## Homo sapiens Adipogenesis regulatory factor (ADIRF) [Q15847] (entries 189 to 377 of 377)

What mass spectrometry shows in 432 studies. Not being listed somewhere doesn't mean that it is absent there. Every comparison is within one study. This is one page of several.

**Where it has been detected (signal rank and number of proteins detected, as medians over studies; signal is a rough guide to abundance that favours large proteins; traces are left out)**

- urothelial cells: rank 2700 of 7500 (1 study)
- BeWo b30 cells: rank 2000 of 4000 (1 study)
- liver spheroids: rank 1900 of 3700 (2 studies, 900 to 2900)
- honeycomb cyst airway: rank 1900 of 3500 (1 study)
- endometrium: rank 2000 of 4000 (1 study)
- colon: rank 2100 of 4300 (4 studies, 1500 to 3000)
- myoblasts: rank 1900 of 3400 (1 study)
- renal proximal tubular epithelial cells (Homo sapiens with BK polyomavirus): rank 2800 of 7500 (1 study)
- pancreatic ductal adenocarcinoma xenograft (Homo sapiens with Mus musculus): rank 1700 of 2800 (1 study)
- H1975 cells: rank 1800 of 3000 (1 study)
- skeletal muscle: rank 1800 of 3000 (2 studies, 1300 to 2300)
- OKF6/TERT1 cells: rank 2100 of 4100 (1 study)
- cerebral cortex: rank 2500 of 5600 (1 study)
- EA.hy926 cells: rank 2900 of 7900 (2 studies, 1900 to 3900)
- white matter: rank 2400 of 5200 (2 studies, 1300 to 3500)
- adrenal gland: rank 2500 of 5600 (2 studies, 2200 to 2800)
- colon mucosa: rank 2100 of 4000 (2 studies, 1400 to 2800)
- myoblasts (Homo sapiens with Zika virus): rank 1900 of 3300 (1 study)
- NCI-H660 cells: rank 3300 of 9500 (1 study)
- high-grade glioma: rank 2300 of 4600 (1 study)
- colorectal cancer organoids: rank 2800 of 6300 (2 studies, 1900 to 3700)
- mammary epithelial and breast cancer cell lines: rank 2300 of 4300 (1 study)
- tumor: rank 2800 of 6200 (1 study)
- nasal mucosa: rank 2300 of 4000 (1 study)
- dermal microvascular endothelial cells: rank 2900 of 6500 (1 study)
- lung microvascular endothelial cells: rank 2500 of 4600 (1 study)
- RKO cells: rank 3100 of 7200 (2 studies, 2300 to 3900)
- urothelial tumoroids: rank 2300 of 3800 (1 study)
- umbilical vein endothelial cells: rank 2700 of 5200 (3 studies, 990 to 3000)
- blood outgrowth endothelial cells: rank 3400 of 8300 (1 study)
- urothelial tumor cells: rank 2300 of 3700 (1 study)
- PANC-1 cells: rank 3200 of 7200 (4 studies, 950 to 4800)
- occipital cortex: rank 2300 of 3800 (1 study)
- premotor cortex: rank 2300 of 3700 (1 study)
- coronary artery endothelial cells: rank 2100 of 3100 (1 study)
- glioblastoma tumor: rank 2200 of 3100 (1 study)
- sperm: rank 2800 of 5000 (3 studies, 1700 to 3500)
- SW1463 cells: rank 3600 of 8600 (1 study)
- MDA-MB-231 cells: rank 3100 of 6200 (7 studies, 840 to 3900)
- gingival fibroblasts (Homo sapiens with Human alphaherpesvirus 1): rank 2800 of 5200 (1 study)
- cultured breast cell line: rank 3300 of 6900 (1 study)
- tonsil: rank 2800 of 5000 (1 study)
- meibomian gland carcinoma cells: rank 2500 of 3800 (1 study)
- HUVEC: rank 3700 of 8500 (3 studies, 1800 to 3800)
- cancer-associated fibroblasts: rank 3200 of 6400 (1 study)
- bone marrow mesenchymal stromal cells: rank 3100 of 5800 (1 study)
- brain: rank 2700 of 4500 (2 studies, 2200 to 3200)
- HFFF-TERT fibroblasts (Homo sapiens with Human betaherpesvirus 5): rank 3700 of 7800 (1 study)
- pancreas: rank 2700 of 4200 (2 studies, 1300 to 4000)
- prefrontal cortex: rank 3000 of 5100 (2 studies, 680 to 5300)
- AsPC-1 cells: rank 3100 of 5300 (2 studies, 2100 to 4100)
- metastatic pancreatic ductal adenocarcinoma tumor: rank 3600 of 7000 (1 study)
- colorectal adenoma: rank 3100 of 5200 (2 studies, 3100 to 3200)
- fibroblasts: rank 3000 of 4700 (3 studies, 2600 to 3100)
- ovarian carcinoma: rank 3000 of 4400 (1 study)
- aortic smooth muscle cells: rank 3300 of 5300 (1 study)
- SCaBER cells: rank 3300 of 5400 (1 study)
- kidney cortex: rank 3600 of 6200 (1 study)
- HFFF2 cells: rank 3800 of 6700 (1 study)
- melanoma: rank 3600 of 6100 (2 studies, 2500 to 4800)
- MV4-11 cells: rank 4100 of 7400 (1 study)
- MDA-MB-468 cells: rank 4300 of 8200 (2 studies, 3700 to 5000)
- SW1990 cells: rank 4200 of 7000 (1 study)
- fibroblasts (Homo sapiens with Human betaherpesvirus 5): rank 4100 of 6900 (1 study)
- N/TERT-1 keratinocytes: rank 4200 of 6900 (1 study)
- embryonic stem cells: rank 4900 of 8900 (1 study)
- cervical squamous cell carcinoma cells: rank 4200 of 6300 (1 study)
- embryoid bodies: rank 5000 of 8900 (1 study)
- 22Rv1 cells: rank 4100 of 6000 (5 studies, 1200 to 4600)
- 1BR3-hTERT cells: rank 4600 of 7400 (1 study)
- LM2 cells: rank 4600 of 7400 (1 study)
- kidney tubular epithelial cells: rank 5200 of 9200 (1 study)
- HepG2 cells: rank 5300 of 7800 (1 study)
- Merkel cell carcinoma xenograft tumor (Homo sapiens with Mus musculus): rank 7000 of 11000 (1 study)
- 1321N1 cells: rank 7100 of 11000 (1 study)

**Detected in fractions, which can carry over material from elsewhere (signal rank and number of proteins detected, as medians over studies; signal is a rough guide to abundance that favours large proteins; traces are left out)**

- hippocampus, extracellular vesicles: rank 47 of 870 (1 study)
- seminal plasma, extracellular vesicles: rank 110 of 2200 (1 study)
- hippocampus, lysis buffer extract: rank 240 of 4300 (1 study)
- HaCaT cells, culture medium: rank 160 of 1300 (1 study)
- prefrontal cortex, extracellular vesicles: rank 130 of 820 (1 study)
- hippocampus, RIPA buffer extract: rank 390 of 4200 (1 study)
- engineered vascular tissue, soluble extract: rank 560 of 8100 (1 study)
- frontal cortex, sarkosyl-insoluble fraction: rank 200 of 720 (1 study)
- caudate nucleus, extracellular vesicles: rank 220 of 840 (1 study)
- MDA-MB-231 cells, membranes: rank 640 of 4300 (1 study)
- HCT116 cells, membranes: rank 650 of 3800 (1 study)
- appendix, lysosome-enriched fraction: rank 520 of 2100 (1 study)
- MIA PaCa-2 cells, culture medium: rank 580 of 2500 (1 study)
- DOK cells, migrasomes: rank 560 of 2300 (1 study)
- BxPC-3 cells, culture medium: rank 620 of 2600 (1 study)
- HCT116 cells, cytoplasm: rank 720 of 3200 (1 study)
- retina, lysis buffer extract: rank 860 of 4400 (1 study)
- pancreatic cancer cell lines, culture medium: rank 840 of 4100 (1 study)
- retina, RIPA buffer extract: rank 1200 of 4600 (1 study)

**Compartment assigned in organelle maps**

- cytoplasm (UniProt gives nucleus): liver

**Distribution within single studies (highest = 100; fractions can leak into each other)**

- thyroid cancer cells 100, pleura cancer cell lines 90, large intestine cancer cell lines 87, breast cancer cell lines 83, down to endometrium cancer cell lines 7
- SK-BR-3 cells 100, LCC2 cells 67, HCC70 cells 23, BT-549 cells 18, down to HCC1187 cells 11
- HCC1419 cells 100, T47D cells 25, HCC1143 cells 12, HCC38 cells 11, down to CAL-51 cells 5
- MDA-MB-468 cells 100, MDA-MB-231 cells 60, MDA-MB-453 cells 38, BT-549 cells 20, down to HCC2157 cells 8
- foreskin fibroblasts 100, induced pluripotent stem cells 4, embryoid bodies 3
- RKO cells 100, HT-29 cells 10, induced pluripotent stem cells 4
- foreskin fibroblasts 100, embryoid bodies 9, embryonic stem cells 9
- foreskin fibroblasts 100, embryoid bodies 19, embryonic stem cells 19
- COR-L24 cells 100, SU.86.86 cells 2, KYSE-270 cells 2
- adipocytes 100, white adipose tissue 69, stromal vascular fraction 6
- HCT116 cells 100, HEK293T cells 1, RPE1 cells 1, U2OS cells 1
- SNU-387 cells 100, HuH-1 cells 20
- pancreatic cancer cell lines culture medium 100, cancer-associated fibroblasts culture medium 56, colorectal cancer cell lines culture medium 35, lung cancer cell lines culture medium 24
- MIA PaCa-2 cells 100, HPAC cells 62, AsPC-1 cells 34, SW1990 cells 32
- MCF10A cells 100, MDA-MB-231 cells 22, BT-549 cells 3

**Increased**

- albumin-depleted amniotic fluid from pregnant women; about 26 weeks vs about 20 weeks of gestation: 2.1× (n=7)
- albumin-depleted amniotic fluid from pregnant women; about 31-33 weeks vs about 20 weeks of gestation: 3.5× (n=7)
- albumin-depleted amniotic fluid from pregnant women; about 31-33 weeks vs about 26 weeks of gestation: 1.6× (n=7)
- primary normal human bronchial epithelial cells (NHBE) grown in culture; SARS-CoV infection vs mock, both vehicle-treated: 2× (n=6)
- primary normal human bronchial epithelial cells (NHBE) grown in culture; SARS-CoV-2 infection vs mock, both vehicle-treated: 2.6× (n=6)
- primary normal human epidermal keratinocytes (NHEK) expanded in culture; UVA irradiation (7 days) vs unirradiated: 1.8× (n=3)
- frontal cortex tissue homogenates from human donors; Alzheimer's disease (Braak 4-6) vs non-demented controls (Braak 0-3): 1.8× (n=30)
- frontal cortex tissue homogenates from human donors; cerebral amyloid angiopathy vs non-demented controls (Braak 0-3): 1.7× (n=5)
- human HaCaT keratinocyte cell line; conditioned medium from UVA-irradiated NHEK vs from non-irradiated NHEK: 2.9× (n=7)
- human HaCaT keratinocyte cells transduced with lentiviral shRNA; filaggrin shRNA knockdown vs scrambled shRNA control: 1.9× (n=4)
- human jejunal enteroids derived from adult stem cells; apical-out suspension culture vs Matrigel culture, both in differentiation medium for 6 days: 2× (n=4)
- left ventricular myocardial tissue of human adults; aortic valve stenosis vs mitral valve regurgitation: 1.5× (n=17)
- human MCF7 breast cancer cells; tamoxifen-resistant (TAMR) vs parental, both serum-starved and unstimulated: 1.6× (n=3)
- human MDA-MB-231 breast cancer cells; palbociclib (7 days) vs DMSO, in serum-containing medium: 1.4× (n=2)
- WHO grade I meningioma tumour tissue from patients; formalin-fixed paraffin-embedded vs fresh frozen preservation: 4.6× (n=8)
- post-mortem lateral orbitofrontal cortex of adult humans; alcohol use disorder vs control: 1.5× (n=14)
- human PC3 prostate cancer cells vs human RWPE-1 benign prostate epithelial cells; PC3 prostate cancer cells vs benign RWPE-1 cells, both in MEM: 1.9× (n=3)
- saliva of adults with stage III grade C periodontitis; 1 month after non-surgical periodontal treatment vs before treatment: 4.9× (n=10)
- in vitro differentiated human SGBS adipocytes; 10 µM TBBPA vs DMSO (8 days): 1.7× (n=4)
- human SKOV3-IP1 ovarian cancer cells; 500 nM decitabine vs untreated: 51× (n=3)
- human SUM159 breast cancer cells; MZ1-resistant vs parental: 21× (n=4)
- human SW1222 colorectal cancer cells; hypoxia vs normoxia, both at pH 6.4: 2.7× (n=3)
- tumour interstitial fluid from human skin tumour biopsies; squamous cell carcinoma vs basal cell carcinoma: 1.9× (n=7)
- urine of adult people; CKD stage 5 vs CKD stage 1: 6.1× (n=9)

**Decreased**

- adrenal gland tissue from children; adrenocortical tumour vs normal adrenal tissue: 5.6× (n=32)
- primary human alveolar type 2 epithelial cells cultured in decellularized human lung slices (newly synthesized proteins); TGF-β1 (2 ng/ml, days 7-13) vs untreated, both at day 13: 2.4× (n=4)
- human ASC/TERT1 adipose-derived mesenchymal stem cells carrying a control shRNA vector; osteogenic induction for 14 days vs growth medium (day 0), control shRNA cells: 2.7× (n=3)
- surgically resected breast tissue from patients with triple-negative breast cancer; triple-negative breast tumor vs matched adjacent non-tumor tissue: 4.2× (n=9)
- human BT-549 breast cancer cells vs human MCF-10A breast epithelial cells; BT-549 triple-negative breast cancer cells vs non-tumorigenic MCF-10A cells: 28× (n=9)
- brain microvessels isolated from post-mortem human cortex; development group (neonates and infants) vs children and adults: 5.2× (n=10)
- formalin-fixed paraffin-embedded tissue from colorectal cancer patients; primary colorectal cancer tumour vs normal colon tissue: 1.5× (n=16)
- colorectal adenocarcinoma tissue of colorectal cancer patients vs colonic mucosa of colorectal cancer patients; colorectal adenocarcinoma vs matched benign colonic mucosa: 2.5× (n=15)
- normal human dermal fibroblasts cultured in vitro; conversion into adipocyte-like cells vs non-converted fibroblasts: 5.6× (n=6)
- esophageal biopsies from people; active eosinophilic esophagitis vs controls without active disease: 1.8× (n=15)
- human gingival fibroblasts cultured in vitro; HSV-1 infection 72 h vs 0 h: 2× (n=3)
- human HCT116 colorectal cancer cells; BRG1 knockout after 8 months vs early time point: 2.9× (n=2)
- human HCT116 colorectal carcinoma cells; auranofin vs untreated control: 2.1× (n=3)
- human HCT116 colorectal cancer cells; CSC-enriched spheroids in serum-free 3D culture vs adherent parental cells in serum-containing medium: 4.8× (n=3)
- human Hep3B hepatoma cells with endogenous PNPLA3 (HiBiT-tagged); PNPLA3-I148M vs wild-type PNPLA3: 2.8× (n=8)
- human induced pluripotent stem cells 201B7 vs human dermal fibroblasts HDF1388 in culture; iPSC 201B7 vs parental dermal fibroblasts: quantified only in Fibroblasts (n=3)
- infrarenal abdominal aorta tissue from human adults; aneurysm tissue without thrombus vs control aorta: 8.2× (n=5)
- adjacent non-tumour kidney tissue from patients with chromophobe renal cell carcinoma; chromophobe renal cell carcinoma tumour vs adjacent healthy kidney tissue: 8.2× (n=10)
- immortalized human KM155C25 skeletal muscle satellite cells; differentiation day 3 (72 h) vs proliferating myoblasts (day -1): 1.3× (n=3)
- immortalized human KM155C25 skeletal muscle satellite cells; differentiation day 4 (96 h) vs proliferating myoblasts (day -1): 1.4× (n=3)
- liver tissue from patients with hepatocellular carcinoma; hepatocellular carcinoma tumor vs adjacent non-tumor tissue: 2.6× (n=124)
- human LNCaP prostate cancer cells vs human RWPE-1 benign prostate epithelial cells; LNCaP prostate cancer cells vs benign RWPE-1 cells, both in MEM: quantified only in RWPE-1 MEM (n=3)
- lung tissue of non-small cell lung cancer patients; lung tumor vs normal tumor-adjacent tissue: 3.8× (n=25)
- early-stage non-small cell lung cancer tumours; large cell carcinoma vs adenocarcinoma: 1.8× (n=22)
- human MCF10A cells; TGF-β1 (10 days) vs untreated: 3.8× (n=2)
- human MCF7 breast cancer cells; co-culture with MDA-MB-231 cells (24 h, Transwell) vs culture alone: 1.5× (n=3)
- human MCF7 breast cancer cells; long-term estrogen-deprived (LTED) vs parental, both serum-starved and unstimulated: 13× (n=3)
- human MCF7 breast cancer cells; long-term estrogen-deprived (LTED) cells in their own estrogen-free medium vs parental cells in normal medium: 18× (n=3)
- human MDA-MB-231 breast cancer cells vs human MCF-10A breast epithelial cells; MDA-MB-231 triple-negative breast cancer cells vs non-tumorigenic MCF-10A cells: 4.1× (n=9)
- human MDA-MB-468 breast cancer cells; CD44 siRNA knockdown vs control: 1.4× (n=3)
- human NCI-H660 cells; compound T (48 h) vs DMSO: 1.7× (n=3)
- human pancreatic ductal adenocarcinoma cells; sotorasib (3 days) vs DMSO: 1.6× (n=3)
- human pancreatic ductal adenocarcinoma cells; sotorasib (5 days) vs DMSO: 1.7× (n=3)
- FFPE salivary gland tissue from patients; salivary duct carcinoma vs non-tumoral tissue: 16× (n=3)
- full-thickness skin biopsies from leg wounds of healthy older adults; 2 days after wounding vs 1 day after wounding: 1.3× (n=14)
- full-thickness skin biopsies from leg wounds of healthy older adults; 7 days after wounding vs 1 day after wounding: 2.3× (n=14)
- human SNU-C5 colorectal cancer cells; EPEC-1 infection (2 h) vs uninfected: 1.3× (n=2)
- human SNU-C5 colorectal cancer cells; EPEC-1 TirAA infection (2 h) vs uninfected: 1.4× (n=2)
- tear fluid collected on Schirmer strips from human adults; Sjögren's syndrome dry eye vs healthy subjects: 3× (n=6)
- urothelial bladder cancer tissue from patients; stage T1 grade 2-3 vs stage Ta grade 1 tumours: 2.7× (n=6)
- urothelial bladder cancer tissue from patients; stage T2-T3 grade 3 vs stage Ta grade 1 tumours: 2.8× (n=6)

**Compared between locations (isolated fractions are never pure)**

- Homo sapiens; primary adipocytes vs stromal vascular fraction: 17× higher (n=7)
- laser-microdissected epithelial cells from human fallopian tube lesions and high-grade serous carcinoma; FOXJ1-positive vs FOXJ1-negative epithelium: 1.6× lower (n=25)
- laser-capture microdissected formalin-fixed lung tissue from humans; fibroblastic foci vs IPF alveoli: 2.8× higher (n=12)
- Homo sapiens; fibroblasts vs iPSCs: 22× higher (n=3)
- Homo sapiens; foreskin fibroblasts vs H9 embryonic stem cells: 10× higher (n=3)
- Homo sapiens; foreskin fibroblasts vs HS980 embryonic stem cells: 5.3× higher (n=3)
- Homo sapiens; immortalized HCMEC/D3 cells vs primary HBMVEC: 1.8× higher (n=3)
- laser-microdissected formalin-fixed paraffin-embedded lung sections from people with idiopathic pulmonary fibrosis; blood vessels vs alveoli: 7.5× higher (n=3)
- Homo sapiens; ductal organoids vs exocrine tissue: 4.3× higher (n=2)
- Homo sapiens; RKO cells vs iPSCs: 22× higher (n=3)
- Homo sapiens; fibroblast-like synoviocytes vs mesenchymal stromal cells: 9.1× higher (n=5)
- Homo sapiens; whole adipose tissue vs stromal vascular fraction: 12× higher (n=7)

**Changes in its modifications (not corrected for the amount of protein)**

- S22 phosphorylation (Q15847): human BT-474 cells; 10% serum (10 min) vs untreated: 1.8× lower (n=4)